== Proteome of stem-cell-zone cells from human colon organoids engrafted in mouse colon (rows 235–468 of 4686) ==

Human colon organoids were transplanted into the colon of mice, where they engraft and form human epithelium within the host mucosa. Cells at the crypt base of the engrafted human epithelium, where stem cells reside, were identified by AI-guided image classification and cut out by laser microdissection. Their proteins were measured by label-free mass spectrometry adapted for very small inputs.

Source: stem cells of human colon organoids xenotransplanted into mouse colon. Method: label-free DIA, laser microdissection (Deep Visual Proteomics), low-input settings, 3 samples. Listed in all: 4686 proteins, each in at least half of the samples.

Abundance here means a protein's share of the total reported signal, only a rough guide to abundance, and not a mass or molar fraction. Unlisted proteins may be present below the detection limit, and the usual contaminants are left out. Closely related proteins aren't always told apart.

rank	gene	description	share (%)
235	GLUD1	Glutamate dehydrogenase 1, mitochondrial	0.065
236	CMPK1	UMP-CMP kinase	0.065
237	XRCC5	X-ray repair cross-complementing protein 5	0.064
238	RPS13	Small ribosomal subunit protein uS15	0.064
239	TPM1	Tropomyosin alpha-1 chain	0.064
240	PHB2	Prohibitin-2	0.064
241	ACTR2	Actin-related protein 2	0.063
242	GANAB	Neutral alpha-glucosidase AB	0.063
243	PARK7	Parkinson disease protein 7	0.063
244	ARPC4	Actin-related protein 2/3 complex subunit 4	0.063
245	S100P	Protein S100-P	0.062
246	CAPZA1	F-actin-capping protein subunit alpha-1	0.062
247	HINT1	Adenosine 5'-monophosphoramidase HINT1	0.062
248	TXNDC5	Thioredoxin domain-containing protein 5	0.062
249	AGR3	Anterior gradient protein 3	0.062
250	EIF5A	Eukaryotic translation initiation factor 5A-1	0.062
251	SET	Protein SET	0.061
252	GFPT1	Glutamine--fructose-6-phosphate aminotransferase [isomerizing] 1	0.061
253	ARPC2	Actin-related protein 2/3 complex subunit 2	0.061
254	PPIB	Peptidyl-prolyl cis-trans isomerase B	0.06
255	NIPSNAP2	Protein NipSnap homolog 2	0.06
256	RPL17	Large ribosomal subunit protein uL22	0.06
257	COPB2	Coatomer subunit beta'	0.06
258	DPYSL2	Dihydropyrimidinase-related protein 2	0.059
259	BRD10	Uncharacterized bromodomain-containing protein 10	0.059
260	COL5A2	Collagen alpha-2(V) chain	0.059
261	LASP1	LIM and SH3 domain protein 1	0.059
262	VDAC2	Non-selective voltage-gated ion channel VDAC2	0.059
263	CTNNA1	Catenin alpha-1	0.059
264	SPTAN1	Spectrin alpha chain, non-erythrocytic 1	0.059
265	PCBP1	Poly(rC)-binding protein 1	0.059
266	GNG12	Guanine nucleotide-binding protein G(I)/G(S)/G(O) subunit gamma-12	0.058
267	VCP	Transitional endoplasmic reticulum ATPase	0.058
268	RAB11B	Ras-related protein Rab-11B	0.058
269	PDIA6	Protein disulfide-isomerase A6	0.058
270	MGST2	Microsomal glutathione S-transferase 2	0.057
271	RHOA	Transforming protein RhoA	0.057
272	FH	Fumarate hydratase, mitochondrial	0.056
273	HNRNPM	Heterogeneous nuclear ribonucleoprotein M	0.056
274	RPS15A	Small ribosomal subunit protein uS8	0.056
275	COX7A2	Cytochrome c oxidase subunit 7A2, mitochondrial	0.056
276	ACTN1	Alpha-actinin-1	0.056
277	PDXDC1	Pyridoxal-dependent decarboxylase domain-containing protein 1	0.056
278	CKAP4	Cytoskeleton-associated protein 4	0.056
279	RPS18	Small ribosomal subunit protein uS13	0.055
280	AK2	Adenylate kinase 2, mitochondrial	0.055
281	RRBP1	Ribosome-binding protein 1	0.055
282	MYL9	Myosin regulatory light polypeptide 9	0.055
283	RPS16	Small ribosomal subunit protein uS9	0.054
284	HMGB1	High mobility group protein B1	0.054
285	ACO2	Aconitate hydratase, mitochondrial	0.054
286	IMMT	MICOS complex subunit MIC60	0.054
287	ETFA	Electron transfer flavoprotein subunit alpha, mitochondrial	0.054
288	SUB1	Activated RNA polymerase II transcriptional coactivator p15	0.054
289	SRSF7	Serine/arginine-rich splicing factor 7	0.054
290	CANX	Calnexin	0.054
291	LMAN2	Vesicular integral-membrane protein VIP36	0.054
292	CCT3	T-complex protein 1 subunit gamma	0.054
293	TMSB4X	Thymosin beta-4	0.053
294	MDH1	Malate dehydrogenase, cytoplasmic	0.053
295	AKR1C3	Aldo-keto reductase family 1 member C3	0.053
296	MLEC	Malectin	0.053
297	RPN1	Dolichyl-diphosphooligosaccharide--protein glycosyltransferase subunit 1	0.053
298	HNRNPR	Heterogeneous nuclear ribonucleoprotein R	0.053
299	DIABLO	Diablo IAP-binding mitochondrial protein	0.053
300	HNRNPAB	Heterogeneous nuclear ribonucleoprotein A/B	0.053
301	ATP5PB	ATP synthase peripheral stalk subunit b, mitochondrial	0.053
302	OGDH	2-oxoglutarate dehydrogenase complex component E1	0.053
303	RAB5C	Ras-related protein Rab-5C	0.052
304	ATP5MG	ATP synthase F(0) complex subunit g, mitochondrial	0.052
305	CDH1	Cadherin-1	0.052
306	RPL9	Large ribosomal subunit protein uL6	0.052
307	BCAP31	B-cell receptor-associated protein 31	0.052
308	RPS20	Small ribosomal subunit protein uS10	0.052
309	SRI	Sorcin	0.052
310	TOMM20	Mitochondrial import receptor subunit TOM20 homolog	0.052
311	TRIM28	Transcription intermediary factor 1-beta	0.051
312	RPL22	Large ribosomal subunit protein eL22	0.051
313	H2BC26	Histone H2B type 3-B	0.051
314	RPL35A	Large ribosomal subunit protein eL33	0.051
315	CYC1	Cytochrome c1, heme protein, mitochondrial	0.051
316	DSTN	Destrin	0.051
317	ECI1	Enoyl-CoA delta isomerase 1, mitochondrial	0.051
318	RAB15	Ras-related protein Rab-15	0.051
319	SERPINB6	Serpin B6	0.051
320	RTN4	Reticulon-4	0.05
321	PSMA7	Proteasome subunit alpha type-7	0.05
322	RPL7A	Large ribosomal subunit protein eL8	0.05
323	KPNB1	Importin subunit beta-1	0.05
324	H1-0	Histone H1.0	0.05
325	RPS12	Small ribosomal subunit protein eS12	0.05
326	MUCL1	Mucin-like protein 1	0.05
327	DSG2	Desmoglein-2	0.05
328	LUM	Lumican	0.05
329	UBE2N	Ubiquitin-conjugating enzyme E2 N	0.05
330	CCT2	T-complex protein 1 subunit beta	0.05
331	LRRC59	Leucine-rich repeat-containing protein 59	0.049
332	DLD	Dihydrolipoyl dehydrogenase, mitochondrial	0.049
333	HK1	Hexokinase-1	0.049
334	PYGB	Glycogen phosphorylase, brain form	0.049
335	RPL29	Large ribosomal subunit protein eL29	0.049
336	RPL26	Large ribosomal subunit protein uL24	0.048
337	SDHA	Succinate dehydrogenase [ubiquinone] flavoprotein subunit, mitochondrial	0.048
338	PDHA1	Pyruvate dehydrogenase E1 component subunit alpha, somatic form, mitochondrial	0.048
339	ADH5	Alcohol dehydrogenase class-3	0.048
340	ATP5ME	ATP synthase F(0) complex subunit e, mitochondrial	0.048
341	RPL14	Large ribosomal subunit protein eL14	0.048
342	PGD	6-phosphogluconate dehydrogenase, decarboxylating	0.047
343	PTBP1	Polypyrimidine tract-binding protein 1	0.047
344	RPLP0	Large ribosomal subunit protein uL10	0.047
345	POF1B	Protein POF1B	0.047
346	YWHAQ	14-3-3 protein theta	0.047
347	NDUFC2	NADH dehydrogenase [ubiquinone] 1 subunit C2	0.047
348	PABPC1	Polyadenylate-binding protein 1	0.047
349	TST	Thiosulfate sulfurtransferase	0.047
350	SHMT2	Serine hydroxymethyltransferase, mitochondrial	0.047
351	PSME2	Proteasome activator complex subunit 2	0.047
352	VPS26A	Vacuolar protein sorting-associated protein 26A	0.047
353	ANXA4	Annexin A4	0.047
354	HNRNPL	Heterogeneous nuclear ribonucleoprotein L	0.047
355	RPN2	Dolichyl-diphosphooligosaccharide--protein glycosyltransferase subunit 2	0.046
356	TMED2	Transmembrane emp24 domain-containing protein 2	0.046
357	UQCRC2	Cytochrome b-c1 complex subunit 2, mitochondrial	0.046
358	CCT6A	T-complex protein 1 subunit zeta	0.046
359	ACADS	Short-chain specific acyl-CoA dehydrogenase, mitochondrial	0.046
360	ARPC3	Actin-related protein 2/3 complex subunit 3	0.046
361	SRP9	Signal recognition particle 9 kDa protein	0.046
362	DYNC1H1	Cytoplasmic dynein 1 heavy chain 1	0.045
363	ANXA13	Annexin A13	0.045
364	RPL11	Large ribosomal subunit protein uL5	0.045
365	DDOST	Dolichyl-diphosphooligosaccharide--protein glycosyltransferase 48 kDa subunit	0.045
366	FUBP1	Far upstream element-binding protein 1	0.045
367	PTGES3	Prostaglandin E synthase 3	0.045
368	PKP2	Plakophilin-2	0.045
369	SUCLG2	Succinate--CoA ligase [GDP-forming] subunit beta, mitochondrial	0.045
370	RPS15	Small ribosomal subunit protein uS19	0.045
371	IMPDH2	Inosine-5'-monophosphate dehydrogenase 2	0.044
372	PEBP1	Phosphatidylethanolamine-binding protein 1	0.044
373	SLC25A24	Mitochondrial adenyl nucleotide antiporter SLC25A24	0.044
374	NANS	N-acetylneuraminate-9-phosphate synthase	0.044
375	ETHE1	Persulfide dioxygenase ETHE1, mitochondrial	0.044
376	CCT4	T-complex protein 1 subunit delta	0.044
377	CBR1	Carbonyl reductase [NADPH] 1	0.044
378	SSBP1	Single-stranded DNA-binding protein, mitochondrial	0.044
379	C1QBP	Complement component 1 Q subcomponent-binding protein, mitochondrial	0.044
380	RPL4	Large ribosomal subunit protein uL4	0.043
381	DDAH1	N(G),N(G)-dimethylarginine dimethylaminohydrolase 1	0.043
382	NDUFA13	NADH dehydrogenase [ubiquinone] 1 alpha subcomplex subunit 13	0.043
383	PDIA4	Protein disulfide-isomerase A4	0.043
384	RAP1B	Ras-related protein Rap-1b	0.043
385	CCT8	T-complex protein 1 subunit theta	0.043
386	ACTR3	Actin-related protein 3	0.043
387	CTSD	Cathepsin D	0.043
388	CAPN1	Calpain-1 catalytic subunit	0.043
389	SNRPD2	Small nuclear ribonucleoprotein Sm D2	0.043
390	COPB1	Coatomer subunit beta	0.043
391	LYZ	Lysozyme C	0.043
392	PSMC1	26S proteasome regulatory subunit 4	0.043
393	CALR	Calreticulin	0.043
394	CHDH	Choline dehydrogenase, mitochondrial	0.042
395	DNM2	Dynamin-2	0.042
396	PSMB1	Proteasome subunit beta type-1	0.042
397	TMEM109	Voltage-gated monoatomic cation channel TMEM109	0.042
398	CCT5	T-complex protein 1 subunit epsilon	0.042
399	RPL23	Large ribosomal subunit protein uL14	0.042
400	RPS11	Small ribosomal subunit protein uS17	0.042
401	NDUFS1	NADH-ubiquinone oxidoreductase 75 kDa subunit, mitochondrial	0.042
402	GATD3	Glutamine amidotransferase-like class 1 domain-containing protein 3, mitochondrial	0.041
403	LMNB2	Lamin-B2	0.041
404	TRA2B	Transformer-2 protein homolog beta	0.041
405	STIP1	Stress-induced-phosphoprotein 1	0.041
406	MTHFD1	C-1-tetrahydrofolate synthase, cytoplasmic	0.041
407	ALDH7A1	Alpha-aminoadipic semialdehyde dehydrogenase	0.041
408	ECHS1	Enoyl-CoA hydratase, mitochondrial	0.041
409	CTNND1	Catenin delta-1	0.041
410	XRCC6	X-ray repair cross-complementing protein 6	0.041
411	ACTA1	Actin, alpha skeletal muscle	0.041
412	CPS1	Carbamoyl-phosphate synthase [ammonia], mitochondrial	0.041
413	MYO1D	Unconventional myosin-Id	0.041
414	GPX2	Glutathione peroxidase 2	0.04
415	COL4A1	Collagen alpha-1(IV) chain	0.04
416	MACROH2A1	Core histone macro-H2A.1	0.04
417	PRDX6	Peroxiredoxin-6	0.04
418	HDGF	Hepatoma-derived growth factor	0.04
419	DNAH8	Dynein axonemal heavy chain 8	0.04
420	COPG1	Coatomer subunit gamma-1	0.04
421	RPS7	Small ribosomal subunit protein eS7	0.04
422	CAT	Catalase	0.04
423	HSP90AB4P	Putative heat shock protein HSP 90-beta 4	0.04
424	STMN1	Stathmin	0.039
425	RPL6	Large ribosomal subunit protein eL6	0.039
426	NACA	Nascent polypeptide-associated complex subunit alpha, muscle-specific form	0.039
427	DHX9	ATP-dependent RNA helicase A	0.039
428	SCO1	Protein SCO1 homolog, mitochondrial	0.039
429	RPS14	Small ribosomal subunit protein uS11	0.039
430	SOD2	Superoxide dismutase [Mn], mitochondrial	0.039
431	SFN	14-3-3 protein sigma	0.039
432	RBMX	RNA-binding motif protein, X chromosome	0.038
433	GNB1	Guanine nucleotide-binding protein G(I)/G(S)/G(T) subunit beta-1	0.038
434	HSD17B4	Peroxisomal multifunctional enzyme type 2	0.038
435	EWSR1	RNA-binding protein EWS	0.038
436	RAB7A	Ras-related protein Rab-7a	0.038
437	ACAT1	Acetyl-CoA acetyltransferase, mitochondrial	0.038
438	DDX3X	ATP-dependent RNA helicase DDX3X	0.038
439	RAB8A	Ras-related protein Rab-8A	0.038
440	ALDH9A1	4-trimethylaminobutyraldehyde dehydrogenase	0.038
441	PREP	Prolyl endopeptidase	0.038
442	TMED10	Transmembrane emp24 domain-containing protein 10	0.038
443	VPS4B	Vacuolar protein sorting-associated protein 4B	0.038
444	VPS35	Vacuolar protein sorting-associated protein 35	0.038
445	PKP3	Plakophilin-3	0.038
446	PCBP2	Poly(rC)-binding protein 2	0.038
447	DLAT	Dihydrolipoyllysine-residue acetyltransferase component of pyruvate dehydrogenase complex, mitochondrial	0.038
448	ANXA11	Annexin A11	0.037
449	CNDP2	Cytosolic non-specific dipeptidase	0.037
450	PSMA4	Proteasome subunit alpha type-4	0.037
451	TCP1	T-complex protein 1 subunit alpha	0.037
452	HDLBP	Vigilin	0.037
453	GSTK1	Glutathione S-transferase kappa 1	0.037
454	CAP1	Adenylyl cyclase-associated protein 1	0.037
455	PSMA5	Proteasome subunit alpha type-5	0.037
456	PPP2R1A	Serine/threonine-protein phosphatase 2A 65 kDa regulatory subunit A alpha isoform	0.037
457	YBX1	Y-box-binding protein 1	0.037
458	ENO2	Gamma-enolase	0.036
459	NME2	Nucleoside diphosphate kinase B	0.036
460	OLFM4	Olfactomedin-4	0.036
461	CCT7	T-complex protein 1 subunit eta	0.036
462	SNRNP70	U1 small nuclear ribonucleoprotein 70 kDa	0.036
463	ARF5	ADP-ribosylation factor 5	0.036
464	PRKAR2A	cAMP-dependent protein kinase type II-alpha regulatory subunit	0.036
465	NMES1	Normal mucosa of esophagus-specific gene 1 protein	0.036
466	DSC2	Desmocollin-2	0.036
467	SERPINB1	Leukocyte elastase inhibitor	0.036
468	HNRNPF	Heterogeneous nuclear ribonucleoprotein F	0.036